Title: Sh3bgrl3 (SH3 domain-binding glutamic acid-rich-like protein 3) in Mus musculus [Q91VW3] (entries 1 to 241 of 482)

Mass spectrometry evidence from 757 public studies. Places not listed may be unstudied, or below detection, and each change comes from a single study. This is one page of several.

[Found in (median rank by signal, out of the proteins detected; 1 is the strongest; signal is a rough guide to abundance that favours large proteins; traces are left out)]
- peritoneal macrophages: rank 46 of 6800 (1 study)
- Hoxb8-derived macrophages: rank 62 of 5100 (2 studies, 61 to 62)
- splenic red pulp macrophages: rank 70 of 6400 (1 study)
- bone marrow-derived macrophages (Mus musculus with Mycobacterium avium): rank 46 of 2100 (1 study)
- marginal zone B cells: rank 99 of 4900 (1 study)
- splenic marginal zone B cells: rank 100 of 4900 (1 study)
- forearm bone: rank 120 of 6400 (1 study)
- gonadal white adipocytes: rank 130 of 7600 (1 study)
- bone marrow-derived dendritic cells: rank 86 of 2900 (2 studies, 45 to 130)
- spleen T cells: rank 93 of 3300 (1 study)
- pelvis: rank 130 of 6100 (1 study)
- AML cells: rank 130 of 5600 (1 study)
- spinal cord macrophages: rank 170 of 8400 (1 study)
- CD4+ T cells: rank 150 of 6100 (9 studies, middle half 94 to 190)
- immortalized bone marrow-derived macrophages: rank 130 of 4400 (5 studies, 48 to 320)
- osteoclasts: rank 120 of 3400 (1 study)
- BMA3.1A7 cells: rank 160 of 5500 (1 study)
- induced regulatory T cells: rank 130 of 3800 (1 study)
- Hoxb8-derived neutrophils: rank 130 of 3900 (1 study)
- bone marrow-derived dendritic cells (Mus musculus with Murine coronavirus): rank 110 of 2600 (1 study)
- thymus: rank 210 of 7800 (3 studies, 140 to 300)
- BV-2 cells: rank 180 of 6000 (5 studies, 140 to 1300)
- microglia: rank 180 of 5600 (10 studies, middle half 120 to 320)
- mast cells: rank 200 of 6600 (1 study)
- hematopoietic progenitor cells: rank 200 of 6600 (1 study)
- bone marrow-derived macrophages: rank 160 of 3600 (13 studies, middle half 79 to 360)
- macrophages: rank 200 of 5500 (2 studies, 120 to 280)
- spleen: rank 220 of 6300 (12 studies, middle half 68 to 530)
- natural killer cells: rank 190 of 4600 (2 studies, 94 to 280)
- blood myeloid cells: rank 220 of 6000 (1 study)
- calvaria: rank 200 of 4600 (1 study)
- urine: rank 70 of 500 (8 studies, middle half 56 to 150)
- leukemia stem cells: rank 260 of 6100 (2 studies, 54 to 460)
- CD8+ T cells: rank 270 of 6500 (15 studies, middle half 160 to 1100)
- calvarial osteoblasts: rank 230 of 4800 (1 study)
- γδT17 cells: rank 260 of 6100 (1 study)
- activated T cells: rank 180 of 2300 (1 study)
- bone marrow monocytes: rank 240 of 4100 (1 study)
- cultured microglia: rank 320 of 7000 (1 study)
- liver-recruited macrophages: rank 260 of 4600 (1 study)
- activated B cells: rank 350 of 7800 (2 studies, 330 to 370)
- RAW264.7 cells: rank 280 of 4900 (5 studies, 230 to 940)
- peritoneal exudate cells: rank 280 of 4700 (1 study)
- GT1-7 cells: rank 260 of 3700 (1 study)
- splenic CD4+ T cells: rank 180 of 1700 (1 study)
- bone marrow stromal cells: rank 120 of 800 (1 study)
- IMG microglial cells: rank 380 of 7700 (2 studies, 230 to 530)
- inhibitory forebrain neurons: rank 270 of 3800 (1 study)
- cortical GFP-negative cells: rank 280 of 3900 (2 studies, 270 to 290)
- Hoxb8 progenitor cells: rank 320 of 4800 (1 study)
- monocytic MDSCs: rank 200 of 1900 (1 study)
- sciatic nerve: rank 390 of 6400 (5 studies, 130 to 760)
- dentate gyrus granule cell layer: rank 300 of 3700 (1 study)
- myeloid-derived suppressor cells: rank 91 of 340 (1 study)
- renal proximal tubule cells: rank 230 of 2000 (1 study)
- blood basophils: rank 310 of 3700 (1 study)
- midbrain: rank 360 of 5100 (1 study)
- LSK hematopoietic stem and progenitor cells: rank 200 of 1500 (1 study)
- tear fluid: rank 190 of 1300 (2 studies, 170 to 210)
- cytotoxic T cells: rank 430 of 6600 (5 studies, 340 to 910)
- fetal liver HSPCs: rank 330 of 3800 (1 study)
- T cells: rank 380 of 5100 (4 studies, 180 to 590)
- femur: rank 330 of 3700 (2 studies, 100 to 560)
- hippocampal CA pyramidal cell layer: rank 340 of 3800 (1 study)
- naive CD8+ T cells: rank 390 of 4700 (2 studies, 250 to 520)
- pre-B cells: rank 310 of 3000 (2 studies, 23 to 600)
- bone marrow: rank 310 of 2600 (5 studies, 240 to 600)
- alveolar macrophages: rank 380 of 4000 (1 study)
- intestinal dendritic cells: rank 150 of 580 (1 study)
- MII oocytes: rank 380 of 3800 (4 studies, 140 to 1600)
- C2C12 myoblasts: rank 260 of 1700 (1 study)
- spinal cord: rank 360 of 3300 (5 studies, 210 to 1300)
- late 1-cell embryo: rank 460 of 5200 (2 studies, 140 to 780)
- late 2-cell embryo: rank 480 of 5200 (2 studies, 140 to 810)
- full-grown oocytes: rank 310 of 2200 (1 study)
- B cells: rank 520 of 6000 (3 studies, 300 to 5000)
- MutuDC cells: rank 550 of 6400 (1 study)
- preosteoclasts: rank 510 of 5600 (1 study)
- Paneth cells: rank 470 of 4600 (1 study)
- Paneth cells (Mus musculus with Salmonella enterica): rank 470 of 4600 (1 study)
- morula: rank 350 of 2400 (4 studies, 120 to 790)
- saliva: rank 380 of 2700 (1 study)
- intestine: rank 570 of 6000 (4 studies, 270 to 1200)
- pancreatic cancer cells: rank 620 of 7100 (1 study)
- stomach: rank 660 of 7700 (3 studies, 410 to 790)
- sublingual gland: rank 470 of 3900 (1 study)
- blood progenitor cells: rank 700 of 8300 (1 study)
- RAW264.7 cells (Mus musculus with Streptococcus suis): rank 410 of 2800 (1 study)
- sperm: rank 500 of 4200 (3 studies, 420 to 1100)
- pericytes: rank 550 of 5000 (1 study)
- prostate: rank 430 of 3100 (2 studies, 420 to 440)
- epididymal white adipose tissue: rank 540 of 4800 (5 studies, 340 to 1600)
- bone marrow neutrophils: rank 500 of 4000 (3 studies, 140 to 1300)
- colonic mucus: rank 310 of 1500 (1 study)
- lung: rank 570 of 5000 (20 studies, middle half 310 to 730)
- peripheral nerve: rank 440 of 2900 (1 study)
- dorsal root ganglion: rank 720 of 7900 (3 studies, 310 to 3100)
- frontal cortex: rank 550 of 4200 (3 studies, 330 to 790)
- immortalized macrophages: rank 500 of 3400 (2 studies, 120 to 880)
- Neuro-2a cells: rank 620 of 5200 (4 studies, 170 to 2000)
- pancreatic epithelial cells: rank 630 of 5400 (1 study)
- large intestine: rank 740 of 7300 (1 study)
- bEnd.3 cells: rank 640 of 5300 (2 studies, 290 to 980)
- jejunum: rank 640 of 5400 (3 studies, 270 to 1000)
- cortex: rank 510 of 3400 (4 studies, 480 to 740)
- hippocampus: rank 570 of 4200 (41 studies, middle half 380 to 940)
- colon secretory progenitor cells: rank 300 of 1100 (1 study)
- cancer-associated fibroblasts: rank 660 of 5500 (1 study)
- C2C12 myotubes: rank 550 of 3700 (4 studies, 130 to 3100)
- kidney abscess (Mus musculus with Staphylococcus aureus): rank 410 of 2100 (1 study)
- subcutaneous white adipose tissue: rank 710 of 6100 (3 studies, 410 to 880)
- cerebral cortex: rank 670 of 5400 (12 studies, middle half 390 to 940)
- adipose tissue: rank 740 of 6500 (1 study)
- bone marrow pro/pre-B cells: rank 590 of 4200 (1 study)
- oocytes: rank 480 of 2800 (6 studies, 84 to 1200)
- glomerulus: rank 600 of 4200 (5 studies, 60 to 1900)
- lung adenocarcinoma cells: rank 690 of 5500 (1 study)
- germinal vesicle oocytes: rank 580 of 3800 (2 studies, 540 to 620)
- olfactory bulb: rank 690 of 5200 (2 studies, 390 to 1000)
- glomeruli: rank 970 of 9700 (1 study)
- motor cortex: rank 450 of 2100 (1 study)
- striatum: rank 730 of 5100 (9 studies, middle half 430 to 860)
- gonadal adipose tissue: rank 820 of 6400 (1 study)
- bone marrow inflammatory monocytes: rank 840 of 6700 (1 study)
- neuroblastoma tumor: rank 940 of 8200 (2 studies, 670 to 1200)
- small cell lung cancer cells: rank 790 of 5700 (1 study)
- corpus callosum: rank 750 of 5100 (2 studies, 460 to 1000)
- brainstem: rank 740 of 5000 (2 studies, 310 to 1200)
- mammary tumor cells: rank 570 of 2800 (2 studies, 420 to 720)
- 8-cell embryo: rank 470 of 1900 (4 studies, 200 to 1300)
- CGR8 cells: rank 850 of 6000 (1 study)
- cerebrospinal fluid: rank 470 of 1800 (5 studies, 340 to 590)
- spleen B cells: rank 850 of 5900 (2 studies, 600 to 1100)
- spermatocytes: rank 930 of 7000 (1 study)
- metaphase II oocytes: rank 460 of 1600 (1 study)
- brain endothelial cells: rank 740 of 4300 (5 studies, 150 to 840)
- 4-cell embryo: rank 480 of 1700 (4 studies, 180 to 740)
- hypothalamus: rank 730 of 3900 (9 studies, middle half 610 to 1000)
- peritoneal mast cells: rank 800 of 4700 (1 study)
- naive CD4+ T cells: rank 690 of 3500 (4 studies, 130 to 770)
- 2-cell embryo: rank 520 of 1800 (2 studies, 480 to 560)
- cultured hippocampal neurons: rank 810 of 4400 (1 study)
- intestinal epithelial cells: rank 1000 of 7300 (1 study)
- T-cell blasts: rank 790 of 4100 (1 study)
- bronchoalveolar lavage fluid: rank 400 of 1100 (3 studies, 180 to 1500)
- hematopoietic stem cells: rank 480 of 1500 (3 studies, 240 to 620)
- skin: rank 630 of 2600 (4 studies, 350 to 1400)
- lung neutrophils: rank 780 of 4000 (2 studies, 760 to 810)
- tenocytes: rank 980 of 6200 (1 study)
- brain: rank 880 of 5000 (43 studies, middle half 430 to 2000)
- small intestine: rank 1000 of 6900 (1 study)
- 1-cell embryo: rank 570 of 2000 (2 studies, 500 to 650)
- paw skin: rank 1100 of 6900 (2 studies, 520 to 1700)
- blastocyst: rank 860 of 4300 (4 studies, 420 to 1300)
- aorta: rank 580 of 1900 (5 studies, 150 to 1200)
- colon: rank 810 of 3700 (10 studies, middle half 570 to 1000)
- primary neurons: rank 1300 of 9200 (1 study)
- pancreas: rank 1100 of 7000 (3 studies, 630 to 1600)
- astrocytes: rank 1100 of 6800 (2 studies, 890 to 1400)
- visceral adipose tissue: rank 1100 of 6300 (2 studies, 1000 to 1200)
- Th17 cells: rank 940 of 4600 (2 studies, 670 to 1200)
- Hoxb8-FL cells: rank 720 of 2600 (1 study)
- colon crypt stem cells: rank 560 of 1600 (1 study)
- cornea: rank 420 of 880 (1 study)
- colon absorptive progenitor cells: rank 580 of 1600 (1 study)
- activated splenocytes: rank 1000 of 5000 (1 study)
- cortico-hippocampal neurons: rank 900 of 3800 (1 study)
- cochlea: rank 520 of 1300 (1 study)
- neural progenitor cells: rank 1000 of 4600 (2 studies, 950 to 1100)
- brain interstitial fluid: rank 330 of 510 (1 study)
- cerebellum: rank 910 of 3600 (11 studies, middle half 680 to 1500)
- embryonic cerebral cortex: rank 1200 of 6200 (2 studies, 710 to 1700)
- colon tuft cells: rank 450 of 830 (1 study)
- J774A.1 cells: rank 1200 of 5900 (1 study)
- cortical cultures: rank 1000 of 4200 (1 study)
- back skin: rank 940 of 3600 (1 study)
- cornea (Mus musculus with Homo sapiens): rank 450 of 830 (1 study)
- caudate putamen: rank 610 of 1500 (1 study)
- ovary: rank 1300 of 6900 (2 studies, 1200 to 1400)
- embryonic fibroblasts: rank 1100 of 5100 (24 studies, middle half 730 to 1800)
- cortical cultures (Mus musculus with Human alphaherpesvirus 1): rank 1000 of 4100 (1 study)
- primary myoblasts: rank 1100 of 5000 (2 studies, 590 to 1700)
- circle of Willis: rank 1000 of 4000 (1 study)
- dorsal root ganglion macrophages: rank 700 of 1900 (1 study)
- cardiac outflow tract: rank 1300 of 6200 (1 study)
- cecum: rank 1100 of 4200 (1 study)
- nucleus accumbens: rank 690 of 1700 (4 studies, 220 to 1200)
- thalamus: rank 1200 of 5200 (2 studies, 860 to 1600)
- forebrain: rank 1200 of 4700 (2 studies, 420 to 1900)
- forepaw: rank 1000 of 3500 (1 study)
- MEF cells: rank 1200 of 5100 (1 study)
- trachea: rank 620 of 1300 (1 study)
- dentate gyrus: rank 1100 of 3800 (2 studies, 270 to 1900)
- intestinal crypts: rank 1200 of 4100 (1 study)
- cortical neurons: rank 1300 of 5500 (7 studies, 240 to 2700)
- MPC3 cells: rank 920 of 2500 (1 study)
- testis: rank 1400 of 5500 (8 studies, middle half 950 to 1900)
- retina: rank 1200 of 4400 (11 studies, middle half 940 to 1500)
- abscess interface (Mus musculus with Staphylococcus aureus): rank 860 of 2200 (1 study)
- blood plasma: rank 700 of 1400 (3 studies, 590 to 840)
- NIH-3T3 cells: rank 1200 of 4600 (8 studies, middle half 1100 to 1300)
- lung tumor: rank 1300 of 5000 (2 studies, 790 to 1800)
- thoracic aorta: rank 1200 of 4400 (2 studies, 580 to 1900)
- preMegE bone marrow progenitors: rank 1200 of 4200 (1 study)
- kidney: rank 1400 of 5500 (20 studies, middle half 890 to 2300)
- spermatogonia: rank 1500 of 5900 (2 studies, 850 to 2100)
- aortic arch: rank 860 of 1900 (2 studies, 680 to 1000)
- synovial fluid: rank 860 of 2000 (1 study)
- kidney tubules: rank 1600 of 6600 (1 study)
- Ba/F3 cells: rank 1400 of 4900 (3 studies, 1300 to 2300)
- ileum: rank 1500 of 6100 (1 study)
- right ventricle: rank 1400 of 4800 (4 studies, 1200 to 2200)
- brown adipose tissue: rank 1400 of 5300 (6 studies, 920 to 2400)
- skin fibroblasts: rank 1500 of 5400 (1 study)
- colon enterocytes: rank 770 of 1500 (1 study)
- submandibular gland: rank 1300 of 3900 (1 study)
- medial forebrain bundle: rank 780 of 1500 (1 study)
- Hepa 1-6 cells: rank 1600 of 6100 (2 studies, 740 to 2500)
- muscle stem cells: rank 1600 of 5900 (2 studies, 1100 to 2000)
- kidney cortex: rank 870 of 1700 (2 studies, 830 to 910)
- Purkinje cells: rank 1100 of 2600 (1 study)
- lens: rank 1200 of 3100 (2 studies, 790 to 1600)
- distal colon: rank 1600 of 6000 (1 study)
- subcutaneous adipose tissue: rank 1700 of 6200 (2 studies, 1400 to 2000)
- mIMCD-3 cells: rank 1600 of 5100 (2 studies, 830 to 2300)
- iKras PDAC cells: rank 1600 of 5100 (1 study)
- AML12 cells: rank 1400 of 4100 (3 studies, 1200 to 1800)
- heart: rank 1400 of 4200 (25 studies, middle half 1100 to 1900)
- left ventricle: rank 1600 of 4800 (5 studies, 1300 to 1900)
- proximal colon: rank 1800 of 5900 (1 study)
- soleus muscle: rank 1600 of 4500 (6 studies, 650 to 2600)
- muscle: rank 1400 of 3500 (1 study)
- fibroblasts: rank 1900 of 6400 (2 studies, 1600 to 2100)
- posterior presomitic mesoderm: rank 2000 of 7400 (1 study)
- pancreatic cancer organoids: rank 1700 of 5100 (1 study)
- prefrontal cortex: rank 1800 of 5600 (4 studies, 820 to 3000)
- activated CD4+ T cells: rank 1600 of 4600 (2 studies, 1500 to 1700)
- granulosa cells: rank 1300 of 3200 (1 study)
- ventral mesencephalon: rank 920 of 1500 (1 study)
- nucleus pulposus: rank 1600 of 4300 (1 study)
- lineage-negative bone marrow cells: rank 1500 of 4000 (1 study)